# Thr-Gly-Arg

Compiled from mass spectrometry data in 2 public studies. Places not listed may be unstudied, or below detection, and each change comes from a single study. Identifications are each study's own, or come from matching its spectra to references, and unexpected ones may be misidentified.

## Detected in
• cecal contents (Mus musculus) [1 study]
• cecal contents (Mus musculus with Eggerthella lenta) [1 study]
• large intestine contents (Mus musculus) [1 study]
• large intestine contents (Mus musculus with Eggerthella lenta) [1 study]
• small intestine contents (Mus musculus) [1 study]
• small intestine contents (Mus musculus with Eggerthella lenta) [1 study]
• small intestine lumen (microbial community with Homo sapiens) [1 study]
• stool (microbial community with Homo sapiens) [1 study]